# Metabolites identified in an ethyl acetate extract of marine actinomycete strain PTE-049 from Estremadura Spur sediments

PTE-049 is one of the actinomycetes recovered from sediment in the Estremadura Spur pockmarks, a seafloor field 200 to 350 m deep off Portugal. After 7 days of growth in A1 liquid medium, the culture broth was extracted with ethyl acetate. The extract was analysed by reversed-phase LC-MS/MS in positive ion mode, and compounds were named by library matching of fragmentation spectra.

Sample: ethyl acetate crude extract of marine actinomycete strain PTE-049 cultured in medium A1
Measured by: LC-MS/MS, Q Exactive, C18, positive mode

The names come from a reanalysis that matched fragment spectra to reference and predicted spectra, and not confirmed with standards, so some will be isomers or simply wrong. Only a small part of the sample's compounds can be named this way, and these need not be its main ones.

Antimycin A
Antimycin A3
Cyclo(Trp-Pro)
N-Acetyltryptophan
Physostigmine

Alongside the antimycins, which inhibit respiratory complex III, the extract contains physostigmine. This acetylcholinesterase inhibitor is best known from the Calabar bean but is also made by some Streptomyces. N-Acetyltryptophan and cyclo(Trp-Pro) are simple tryptophan derivatives and may partly come from the medium.